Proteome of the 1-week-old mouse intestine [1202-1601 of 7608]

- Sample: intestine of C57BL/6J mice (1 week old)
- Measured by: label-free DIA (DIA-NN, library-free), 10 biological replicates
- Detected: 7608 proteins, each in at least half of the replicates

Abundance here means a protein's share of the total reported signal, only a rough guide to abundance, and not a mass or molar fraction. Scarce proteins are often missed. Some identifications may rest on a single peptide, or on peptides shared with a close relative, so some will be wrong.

gene name	protein name	amount (ppm)	seen in
Rps23	Small ribosomal subunit protein uS12	99	10/10
Rbpms	RNA-binding protein with multiple splicing	99	10/10
Apoc1	Apolipoprotein C-I	99	10/10
Vapb	Vesicle-associated membrane protein-associated protein B	99	10/10
Igbp1	Immunoglobulin-binding protein 1	98	10/10
Acy1	Aminoacylase-1	98	10/10
Vbp1	Prefoldin subunit 3	98	10/10
Basp1	Brain acid soluble protein 1	98	10/10
Gsta4	Glutathione S-transferase A4	98	9/10
Sec22b	Vesicle-trafficking protein SEC22b	98	10/10
Fadd	FAS-associated death domain protein	97	10/10
Hspa1a	Heat shock 70 kDa protein 1A	97	10/10
Ddah1	N(G),N(G)-dimethylarginine dimethylaminohydrolase 1	97	10/10
Stub1	E3 ubiquitin-protein ligase CHIP	97	10/10
Creb1	Cyclic AMP-responsive element-binding protein 1	97	10/10
Copa	Coatomer subunit alpha	97	10/10
Hspg2	Basement membrane-specific heparan sulfate proteoglycan core protein	97	10/10
Luc7l3	Luc7-like protein 3	97	10/10
Zbtb8os	Protein archease	97	10/10
Npc1l1	NPC1-like intracellular cholesterol transporter 1	97	10/10
Rbm14	RNA-binding protein 14	97	10/10
Rab8a	Ras-related protein Rab-8A	97	10/10
Clip2	CAP-Gly domain-containing linker protein 2	97	10/10
Akr1c19	Aldo-keto reductase family 1, member C19	96	10/10
Bola1	BolA-like protein 1	96	10/10
Uso1	General vesicular transport factor p115	96	10/10
Krt5	Keratin, type II cytoskeletal 5	96	10/10
Cgref1	Cell growth regulator with EF hand domain protein 1	96	10/10
Lpp	Lipoma-preferred partner homolog	96	10/10
Csn1s2a	Alpha-S2-casein-like A	96	9/10
Copb2	Coatomer subunit beta'	96	10/10
Itga1	Integrin alpha-1	96	10/10
Dync2i1	Cytoplasmic dynein 2 intermediate chain 1	96	10/10
Wasl	Actin nucleation-promoting factor WASL	96	10/10
Copg1	Coatomer subunit gamma-1	95	10/10
Muc1	Mucin-1	95	9/10
Stk24	Serine/threonine-protein kinase 24	95	10/10
Edf1	Endothelial differentiation-related factor 1	95	10/10
Dnhd1	Dynein heavy chain domain-containing protein 1	95	9/10
Synpo2	Synaptopodin-2	95	10/10
Acadm	Medium-chain specific acyl-CoA dehydrogenase, mitochondrial	95	10/10
Hpx	Hemopexin	95	10/10
Grb2	Growth factor receptor-bound protein 2	95	10/10
Rhoc	Rho-related GTP-binding protein RhoC	95	10/10
Nono	Non-POU domain-containing octamer-binding protein	95	10/10
Atp6v1b2	V-type proton ATPase subunit B, brain isoform	95	10/10
Kif13a	Kinesin-like protein KIF13A	95	10/10
Eif1ax	Eukaryotic translation initiation factor 1A, X-chromosomal	94	10/10
Lypd8l	EP1	94	10/10
Selenbp1	Methanethiol oxidase	94	10/10
Fer1l6	Fer-1-like 6 (C. elegans)	94	8/10
Gss	Glutathione synthetase	94	10/10
Hnrnph2	Heterogeneous nuclear ribonucleoprotein H2	94	10/10
Ssb	Lupus La protein homolog	94	10/10
Aldoart2	Fructose-bisphosphate aldolase	94	7/10
Qki	KH domain-containing RNA-binding protein QKI	94	10/10
Slirp	SRA stem-loop-interacting RNA-binding protein, mitochondrial	94	10/10
Mia2	Melanoma inhibitory activity protein 2	93	10/10
Otc	Ornithine transcarbamylase, mitochondrial	93	10/10
Tmem30a	Cell cycle control protein 50A	93	10/10
Rpe	Ribulose-phosphate 3-epimerase	93	10/10
Rbm39	RNA-binding protein 39	92	10/10
Gpx6	Glutathione peroxidase 6	92	10/10
H2-K1	H-2 class I histocompatibility antigen, K-B alpha chain	92	10/10
Nars1	Asparagine--tRNA ligase, cytoplasmic	92	10/10
Tomm7	Mitochondrial import receptor subunit TOM7 homolog	92	10/10
Capza1	F-actin-capping protein subunit alpha-1	92	10/10
Sncg	Gamma-synuclein	92	10/10
Nid2	Nidogen-2	92	10/10
Map6	Microtubule-associated protein 6	92	10/10
Ppic	Peptidyl-prolyl cis-trans isomerase C	92	10/10
Krt222	Keratin-like protein KRT222	92	9/10
Phpt1	14 kDa phosphohistidine phosphatase	92	10/10
Synj2bp	Synaptojanin-2-binding protein	91	10/10
Pbdc1	Protein PBDC1	91	10/10
Zyx	Zyxin	91	10/10
Mgam	Maltase-glucoamylase	91	10/10
Tomm34	Mitochondrial import receptor subunit TOM34	91	10/10
Cfl2	Cofilin-2	91	10/10
Pspc1	Paraspeckle component 1	91	10/10
Rangap1	Ran GTPase-activating protein 1	91	10/10
Serpinf2	Alpha-2-antiplasmin	90	10/10
Dpt	Dermatopontin	90	10/10
Gclm	Glutamate--cysteine ligase regulatory subunit	90	10/10
Pea15	Astrocytic phosphoprotein PEA-15	90	10/10
Ndufc2	NADH dehydrogenase [ubiquinone] 1 subunit C2	90	10/10
Hdhd3	Haloacid dehalogenase-like hydrolase domain-containing protein 3	90	10/10
Gnb1	Guanine nucleotide-binding protein G(I)/G(S)/G(T) subunit beta-1	90	10/10
Aadac	Arylacetamide deacetylase	90	10/10
Mix23	Protein MIX23	90	10/10
Eea1	Early endosome antigen 1	89	10/10
Prrc2c	Protein PRRC2C	89	10/10
Uchl5	Ubiquitin carboxyl-terminal hydrolase isozyme L5	89	10/10
Ktn1	Kinectin	89	10/10
Nmes1	Normal mucosa of esophagus-specific gene 1 protein	89	10/10
Purb	Transcriptional regulator protein Pur-beta	89	10/10
Hp1bp3	Heterochromatin protein 1-binding protein 3	89	10/10
Snap29	Synaptosomal-associated protein 29	89	10/10
Vma21	Vacuolar ATPase assembly integral membrane protein Vma21	89	10/10
Cct4	T-complex protein 1 subunit delta	89	10/10
Lyve1	Lymphatic vessel endothelial hyaluronic acid receptor 1	89	10/10
Ldb3	LIM domain-binding protein 3	89	10/10
Sars1	Serine--tRNA ligase, cytoplasmic	88	10/10
Sucla2	Succinate--CoA ligase [ADP-forming] subunit beta, mitochondrial	88	10/10
Tom1l2	TOM1-like protein 2	88	10/10
Fn1	Fibronectin	88	10/10
Atrip	ATR-interacting protein	88	10/10
Gtf2i	General transcription factor II-I	88	10/10
Cdc5l	Cell division cycle 5-like protein	88	10/10
Tmem232	Transmembrane protein 232	88	10/10
Dag1	Dystroglycan 1	88	10/10
Sypl1	Synaptophysin-like protein 1	88	10/10
Ggh	Gamma-glutamyl hydrolase	88	10/10
Hopx	Homeodomain-only protein	88	10/10
Dnm3	Dynamin-3	87	10/10
Mrpl41	Large ribosomal subunit protein mL41	87	10/10
Stx3	Syntaxin-3	87	10/10
Arcn1	Coatomer subunit delta	86	10/10
Supt4h1a/Supt4h1b	Transcription elongation factor SPT4-A	86	10/10
Chd4	Chromodomain-helicase-DNA-binding protein 4	86	10/10
Ggt1	Glutathione hydrolase 1 proenzyme	86	10/10
Commd3	COMM domain-containing protein 3	86	10/10
U2surp	U2 snRNP-associated SURP motif-containing protein	86	10/10
Dnaja2	DnaJ homolog subfamily A member 2	86	10/10
Reg1	Lithostathine-1	86	10/10
Anxa11	Annexin A11	86	10/10
Sf3b5	Splicing factor 3B subunit 5	86	10/10
Rab2a	Ras-related protein Rab-2A	86	10/10
Rtn1	Reticulon-1	86	10/10
Cd82	CD82 antigen	86	10/10
Gpd1l	Glycerol-3-phosphate dehydrogenase 1-like protein	86	10/10
Cryl1	Lambda-crystallin homolog	86	10/10
Ap2s1	AP-2 complex subunit sigma	85	10/10
Ubap2l	Ubiquitin-associated protein 2-like	85	10/10
Dsp	Desmoplakin	85	10/10
Nlrp4c	NACHT, LRR and PYD domains-containing protein 4C	85	10/10
Dars1	Aspartate--tRNA ligase, cytoplasmic	85	10/10
Myo6	Unconventional myosin-VI	85	10/10
Ndufa12	NADH dehydrogenase [ubiquinone] 1 alpha subcomplex subunit 12	85	10/10
Gna11	Guanine nucleotide-binding protein subunit alpha-11	85	10/10
Dnttip1	Deoxynucleotidyltransferase terminal-interacting protein 1	84	10/10
Ndufb5	NADH dehydrogenase [ubiquinone] 1 beta subcomplex subunit 5, mitochondrial	84	10/10
Dlg1	Disks large homolog 1	84	10/10
Acp2	Lysosomal acid phosphatase	84	10/10
Pex14	Peroxisomal membrane protein PEX14	84	10/10
Cstf2	Cleavage stimulation factor subunit 2	84	10/10
Naxe	NAD(P)H-hydrate epimerase	84	10/10
Tnks1bp1	182 kDa tankyrase-1-binding protein	84	10/10
Smarce1	SWI/SNF-related matrix-associated actin-dependent regulator of chromatin subfamily E member 1	84	10/10
Pdcl3	Phosducin-like protein 3	84	10/10
Phgdh	D-3-phosphoglycerate dehydrogenase	84	10/10
Klc1	Kinesin light chain 1	84	10/10
Smarcd1	SWI/SNF-related matrix-associated actin-dependent regulator of chromatin subfamily D member 1	83	10/10
Golga2	Golgin subfamily A member 2	83	10/10
Ogfr	Opioid growth factor receptor	83	10/10
Cct7	T-complex protein 1 subunit eta	83	10/10
Septin7	Septin-7	83	10/10
Cr1l	Complement component receptor 1-like protein	83	10/10
Aldh1a1	Aldehyde dehydrogenase 1A1	83	10/10
Chmp5	Charged multivesicular body protein 5	82	10/10
Gusb	Beta-glucuronidase	82	10/10
Man2b2	Epididymis-specific alpha-mannosidase	82	10/10
Palld	Palladin	82	10/10
Ppif	Peptidyl-prolyl cis-trans isomerase F, mitochondrial	82	10/10
Psme3	Proteasome activator complex subunit 3	82	10/10
Dpp4	Dipeptidyl peptidase 4	82	10/10
Casp3	Caspase-3	82	10/10
Stat1	Signal transducer and activator of transcription 1	82	10/10
Rcc1	Regulator of chromosome condensation	82	10/10
Mrpl17	Large ribosomal subunit protein bL17m	82	10/10
Myh10	Myosin-10	82	10/10
Syngr2	Synaptogyrin-2	82	10/10
Jpt2	Jupiter microtubule associated homolog 2	82	10/10
Cbln4	Cerebellin-4	82	7/10
Pdxdc1	Pyridoxal-dependent decarboxylase domain-containing protein 1	82	10/10
Bcl7c	B-cell CLL/lymphoma 7 protein family member C	81	10/10
Ppp6r3	Serine/threonine-protein phosphatase 6 regulatory subunit 3	81	10/10
Pitpna	Phosphatidylinositol transfer protein alpha isoform	81	10/10
Adh5	Alcohol dehydrogenase class-3	81	10/10
Ugdh	UDP-glucose 6-dehydrogenase	81	10/10
Mtatp8	ATP synthase F(0) complex subunit 8	81	10/10
Sult1d1	Sulfotransferase 1 family member D1	81	10/10
Eif6	Eukaryotic translation initiation factor 6	81	10/10
Glod5	Glyoxalase domain-containing protein 5	81	10/10
Tbc1d15	TBC1 domain family member 15	81	10/10
Vti1b	Vesicle transport through interaction with t-SNAREs homolog 1B	81	10/10
Myom1	Myomesin-1	81	9/10
Lsm14a	Protein LSM14 homolog A	81	10/10
H2bc26/H2bu2	Histone H2B type 3-B	80	10/10
Gaa	Lysosomal alpha-glucosidase	80	10/10
Slc25a11	Mitochondrial 2-oxoglutarate/malate carrier protein	80	10/10
Skt	Sickle tail protein	80	10/10
Bin1	Myc box-dependent-interacting protein 1	80	10/10
Bcas2	Pre-mRNA-splicing factor SPF27	80	10/10
Mep1b	Meprin A subunit beta	80	10/10
Arglu1	Arginine and glutamate-rich protein 1	80	10/10
Bag6	Large proline-rich protein BAG6	80	10/10
Nectin2	Nectin-2	80	10/10
Nid1	Nidogen-1	80	10/10
Tgm2	Protein-glutamine gamma-glutamyltransferase 2	80	10/10
Pdhx	Pyruvate dehydrogenase protein X component, mitochondrial	80	10/10
Stt3a	Dolichyl-diphosphooligosaccharide--protein glycosyltransferase subunit STT3A	79	10/10
Hook2	Protein Hook homolog 2	79	10/10
Txlna	Alpha-taxilin	79	10/10
Cd93	Complement component C1q receptor	79	10/10
Epb41l2	Band 4.1-like protein 2	79	10/10
Ighg2c	Immunoglobulin heavy constant gamma 2C	79	10/10
Fcho2	F-BAR domain only protein 2	79	10/10
Arhgap1	Rho GTPase-activating protein 1	79	10/10
Tmem9b	Transmembrane protein 9B	79	10/10
Igkv5-39	Immunoglobulin kappa variable 5-39	79	10/10
Map7	Ensconsin	79	10/10
Ttbk1	Tau-tubulin kinase 1	79	10/10
Stx8	Syntaxin-8	79	10/10
Rps6ka3	Ribosomal protein S6 kinase alpha-3	79	10/10
Pak2	Serine/threonine-protein kinase PAK 2	79	10/10
Sart1	U4/U6.U5 tri-snRNP-associated protein 1	78	10/10
Plbd2	Putative phospholipase B-like 2	78	10/10
Lypla2	Acyl-protein thioesterase 2	78	10/10
2010106E10Rik	RIKEN cDNA 2010106E10 gene	78	10/10
Ube2a	Ubiquitin-conjugating enzyme E2 A	78	10/10
Cd9	CD9 antigen	78	10/10
Gmds	GDP-mannose 4,6 dehydratase	78	10/10
Mogat2	2-acylglycerol O-acyltransferase 2	78	10/10
Gfus	GDP-L-fucose synthase	78	10/10
Tes	Testin	78	10/10
Nars2	Asparaginyl-tRNA synthetase	78	10/10
Lbr	Delta(14)-sterol reductase LBR	78	10/10
Casp6	Caspase-6	78	10/10
Chmp1b1	Charged multivesicular body protein 1B1	78	10/10
Ptgr2	Prostaglandin reductase 2	78	10/10
Golm1	Golgi membrane protein 1	78	10/10
Kng1	Kininogen-1	78	10/10
Lrrfip1	Leucine-rich repeat flightless-interacting protein 1	77	10/10
Nans	N-acetylneuraminate-9-phosphate synthase	77	10/10
Kiaa0319l	Dyslexia-associated protein KIAA0319-like protein	77	10/10
Pcmt1	Protein-L-isoaspartate(D-aspartate) O-methyltransferase	77	10/10
Fkbp11	Peptidyl-prolyl cis-trans isomerase FKBP11	77	10/10
Ndufa3	NADH dehydrogenase [ubiquinone] 1 alpha subcomplex subunit 3	77	10/10
Msrb3	Methionine-R-sulfoxide reductase B3, mitochondrial	77	10/10
Col3a1	Collagen alpha-1(III) chain	77	10/10
Lgals9	Galectin-9	77	10/10
Ccdc138	Coiled-coil domain-containing protein 138	77	10/10
Vps4a	Vacuolar protein sorting-associated protein 4A	76	10/10
Vdac3	Non-selective voltage-gated ion channel VDAC3	76	10/10
Hsd17b11	Estradiol 17-beta-dehydrogenase 11	76	10/10
Plch1	1-phosphatidylinositol 4,5-bisphosphate phosphodiesterase eta-1	76	8/10
Entpd1	Ectonucleoside triphosphate diphosphohydrolase 1	76	10/10
Iqgap2	Ras GTPase-activating-like protein IQGAP2	76	10/10
Myo7b	Unconventional myosin-VIIb	76	10/10
Slc25a28	Mitoferrin-2	76	10/10
Copb1	Coatomer subunit beta	76	10/10
Idi1	Isopentenyl-diphosphate Delta-isomerase 1	76	10/10
Dnm2	Dynamin-2	76	10/10
Ppl	Periplakin	76	10/10
Cux1	Homeobox protein cut-like 1	76	10/10
Mrrf	Ribosome-recycling factor, mitochondrial	76	10/10
Gimap4	GTPase IMAP family member 4	76	10/10
Aip	AH receptor-interacting protein	76	10/10
Ndufs2	NADH dehydrogenase [ubiquinone] iron-sulfur protein 2, mitochondrial	76	10/10
Nol12	Nucleolar protein 12	76	10/10
Yap1	Transcriptional coactivator YAP1	75	10/10
D17h6s53e	Uncharacterized protein C6orf47 homolog	75	10/10
Gga1	ADP-ribosylation factor-binding protein GGA1	75	10/10
Ifit1bl2	Interferon-induced protein with tetratricopeptide repeats 1B-like 2	75	10/10
Dpp7	Dipeptidyl peptidase 2	75	10/10
Ltf	Lactotransferrin	75	10/10
Por	NADPH--cytochrome P450 reductase	75	10/10
Ndrg2	Protein NDRG2	75	10/10
Tubal3	Tubulin alpha chain-like 3	75	10/10
Cd38	ADP-ribosyl cyclase/cyclic ADP-ribose hydrolase 1	75	10/10
Cubn	Cubilin	75	10/10
H2-Q7	H-2 class I histocompatibility antigen, Q7 alpha chain	75	10/10
Pzp	Pregnancy zone protein	75	10/10
Gal	Galanin peptides	75	10/10
Hsd17b4	Peroxisomal multifunctional enzyme type 2	75	10/10
Rnpep	Aminopeptidase B	75	10/10
Tnxb	Tenascin XB	75	10/10
Acot13	Acyl-coenzyme A thioesterase 13	75	10/10
Acrbp	Acrosin-binding protein	75	9/10
Cpt2	Carnitine O-palmitoyltransferase 2, mitochondrial	75	10/10
Rab6a	Ras-related protein Rab-6A	74	10/10
Tmed10	Transmembrane emp24 domain-containing protein 10	74	10/10
Mal2	Protein MAL2	74	10/10
Eps15l1	Epidermal growth factor receptor substrate 15-like 1	74	10/10
Kdm3b	Lysine-specific demethylase 3B	74	10/10
Arfgap2	ADP-ribosylation factor GTPase-activating protein 2	74	10/10
Pmp2	Myelin P2 protein	74	10/10
Pcnp	PEST proteolytic signal-containing nuclear protein	74	10/10
Cspg4	Chondroitin sulfate proteoglycan 4	74	10/10
Sorbs1	Sorbin and SH3 domain-containing protein 1	74	10/10
Tcp1	T-complex protein 1 subunit alpha	74	10/10
Septin11	Septin-11	74	10/10
Rps24	Small ribosomal subunit protein eS24	74	10/10
Col4a1	Collagen alpha-1(IV) chain	74	10/10
Mrpl43	Large ribosomal subunit protein mL43	73	10/10
Plp2	Proteolipid protein 2	73	9/10
Gpx4	Phospholipid hydroperoxide glutathione peroxidase GPX4	73	10/10
Dsc2	Desmocollin-2	73	10/10
Rfk	Riboflavin kinase	73	10/10
Pdhb	Pyruvate dehydrogenase E1 component subunit beta, mitochondrial	73	10/10
Tor1aip1	Torsin-1A-interacting protein 1	73	10/10
Commd6	COMM domain-containing protein 6	73	10/10
Itga3	Integrin alpha-3	73	10/10
Vsig10l	V-set and immunoglobulin domain-containing protein 10-like	73	9/10
Echs1	Enoyl-CoA hydratase, mitochondrial	73	10/10
Mrps31	Small ribosomal subunit protein mS31	73	10/10
Ehd2	EH domain-containing protein 2	73	10/10
Acaa1a	3-ketoacyl-CoA thiolase A, peroxisomal	72	10/10
Fxr1	RNA-binding protein FXR1	72	10/10
Cyb5r3	NADH-cytochrome b5 reductase 3	72	10/10
Rab10	Ras-related protein Rab-10	72	10/10
Cyrib	CYFIP-related Rac1 interactor B	72	10/10
Ehhadh	Peroxisomal bifunctional enzyme	72	10/10
Septin9	Septin-9	72	10/10
Irf2bp2	Interferon regulatory factor 2-binding protein 2	72	10/10
Mesd	LRP chaperone MESD	72	10/10
Etfdh	Electron transfer flavoprotein-ubiquinone oxidoreductase, mitochondrial	72	10/10
Snx9	Sorting nexin-9	72	10/10
Mapk3	Mitogen-activated protein kinase 3	72	10/10
Psma2	Proteasome subunit alpha type-2	72	10/10
Mafg	Transcription factor MafG	72	10/10
Acsl1	Long-chain-fatty-acid--CoA ligase 1	72	10/10
Rpl22l1	Ribosomal protein eL22-like 1	72	10/10
Ctsl	Procathepsin L	72	10/10
Bag1	BAG family molecular chaperone regulator 1	72	10/10
Usp5	Ubiquitin carboxyl-terminal hydrolase 5	71	10/10
Ppa2	Inorganic pyrophosphatase 2, mitochondrial	71	10/10
H2-Q10	H-2 class I histocompatibility antigen, Q10 alpha chain	71	10/10
Ccdc47	PAT complex subunit CCDC47	71	10/10
Snd1	Staphylococcal nuclease domain-containing protein 1	71	10/10
Dcpp3	Demilune cell and parotid protein 3	71	10/10
Wbp11	WW domain-binding protein 11	71	10/10
Nexn	Nexilin	71	10/10
Cnpy4	Protein canopy homolog 4	71	10/10
Akr7a2	Aflatoxin B1 aldehyde reductase member 2	71	10/10
Gfer	FAD-linked sulfhydryl oxidase ALR	71	10/10
Ube2h	Ubiquitin-conjugating enzyme E2 H	71	10/10
Coq7	NADPH-dependent 3-demethoxyubiquinone 3-hydroxylase, mitochondrial	71	10/10
Prdm11	PR domain-containing protein 11	71	10/10
Dhrs4	Dehydrogenase/reductase SDR family member 4	71	10/10
Lama4	Laminin subunit alpha-4	71	10/10
Dad1	Dolichyl-diphosphooligosaccharide--protein glycosyltransferase subunit DAD1	71	10/10
Plvap	Plasmalemma vesicle-associated protein	70	10/10
Vps26a	Vacuolar protein sorting-associated protein 26A	70	10/10
Dhx9	ATP-dependent RNA helicase A	70	10/10
Trpc4	Short transient receptor potential channel 4	70	10/10
Lgals3	Galectin-3	70	10/10
Fam114a1	Protein Noxp20	70	10/10
Fmo5	Flavin-containing monooxygenase 5	70	10/10
Cggbp1	CGG triplet repeat-binding protein 1	70	10/10
Sarg	Specifically androgen-regulated gene protein	70	10/10
Mvp	Major vault protein	70	10/10
Drap1	Dr1-associated corepressor	70	10/10
Mlec	Malectin	70	10/10
Hspb6	Heat shock protein beta-6	70	10/10
Islr	Immunoglobulin superfamily containing leucine-rich repeat protein	70	10/10
Tjp1	Tight junction protein 1	70	10/10
Cdca3	Cell division cycle-associated protein 3	70	10/10
Fis1	Mitochondrial fission 1 protein	70	10/10
Arl8b	ADP-ribosylation factor-like protein 8B	70	10/10
Sec62	Translocation protein SEC62	69	10/10
Lxn	Latexin	69	10/10
Sh3glb1	Endophilin-B1	69	10/10
Mt-Cyb	Cytochrome b	69	10/10
Serf2	Small EDRK-rich factor 2	69	10/10
Mrpl40	Large ribosomal subunit protein mL40	69	10/10
Ap1b1	AP-1 complex subunit beta-1	69	10/10
Sf3b3	Splicing factor 3B subunit 3	69	10/10
Fam3c	Protein FAM3C	69	10/10
Chmp3	Charged multivesicular body protein 3	69	10/10
Ctss	Cathepsin S	69	10/10
Xrn2	5'-3' exoribonuclease 2	69	10/10
Ggt6	Glutathione hydrolase 6	69	10/10
Krt76	Keratin, type II cytoskeletal 2 oral	69	10/10
Adprh	ADP-ribosylhydrolase ARH1	69	10/10
Chmp1b2	Charged multivesicular body protein 1B2	69	10/10
Cast	Calpastatin	68	10/10
Sh3glb2	Endophilin-B2	68	10/10
Dmbt1	Scavenger receptor cysteine-rich domain-containing protein DMBT1	68	10/10
Erlin2	Erlin-2	68	10/10
Dync1li1	Cytoplasmic dynein 1 light intermediate chain 1	68	10/10
Rbm25	RNA-binding protein 25	68	10/10
Ncald	Neurocalcin-delta	68	10/10
Ero1a	ERO1-like protein alpha	68	10/10
Thbd	Thrombomodulin	68	10/10
Rab5c	Ras-related protein Rab-5C	68	10/10
Ndufv1	NADH dehydrogenase [ubiquinone] flavoprotein 1, mitochondrial	68	10/10
Postn	Periostin	68	10/10
Sf3b1	Splicing factor 3B subunit 1	68	10/10
Cnpy3	Protein canopy homolog 3	68	10/10
Pura	Transcriptional activator protein Pur-alpha	68	10/10
Akr1c6	Estradiol 17 beta-dehydrogenase 5	68	9/10
Nucb2	Nucleobindin-2	68	10/10
Impa1	Inositol monophosphatase 1	68	10/10
Cfdp1	Craniofacial development protein 1	68	10/10
Psmb7	Proteasome subunit beta type-7	68	10/10
Plbd1	Phospholipase B-like 1	68	10/10
Mrpl49	Large ribosomal subunit protein mL49	67	10/10
Znrd2	Protein ZNRD2	67	10/10